# ife-2 Eukaryotic translation initiation factor 4E-2, Caenorhabditis elegans

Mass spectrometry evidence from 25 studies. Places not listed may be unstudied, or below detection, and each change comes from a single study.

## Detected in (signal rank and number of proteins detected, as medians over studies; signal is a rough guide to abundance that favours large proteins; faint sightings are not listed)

- gravid adult: no. 490 of 3400 (1 study)
- dauer larva: no. 690 of 3100 (1 study)
- larva: no. 760 of 3300 (1 study)
- L4 larva: no. 850 of 3800 (2 studies, 660 to 1000)
- whole organism: no. 930 of 4500 (5 studies, 660 to 1800)
- whole body: no. 1200 of 5100 (6 studies, 700 to 1500)
- young adult: no. 1300 of 4900 (1 study)
- adult worm: no. 960 of 2100 (1 study)
- embryo: no. 940 of 1900 (1 study)
- whole animal: no. 1500 of 4700 (4 studies, 1300 to 2200)
- intestine: no. 1300 of 2100 (1 study)
- gonad: no. 1500 of 2500 (1 study)

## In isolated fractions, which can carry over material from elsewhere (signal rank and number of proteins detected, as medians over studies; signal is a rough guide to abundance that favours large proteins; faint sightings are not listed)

- L4 larva, mitochondria: no. 730 of 5900 (1 study)
- whole-animal lysate, insoluble fraction: no. 540 of 2700 (1 study)

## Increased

- day 6 vs day 0, wild type — insoluble protein aggregates from Caenorhabditis elegans — 1.5-fold (n=3)

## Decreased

- ufd-3 mutant vs wild type — whole Caenorhabditis elegans worms — 1.9-fold (n=3)

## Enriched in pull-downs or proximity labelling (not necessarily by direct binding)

- ENDU-2::EGFP pull-down vs control pull-down — anti-GFP immunoprecipitates from Caenorhabditis elegans animals — quantified only in ENDU-2 IP (n=2)

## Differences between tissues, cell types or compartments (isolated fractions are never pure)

- gonad vs intestine, tissue pooled from five worms — Caenorhabditis elegans — 2.8-fold lower (n=4)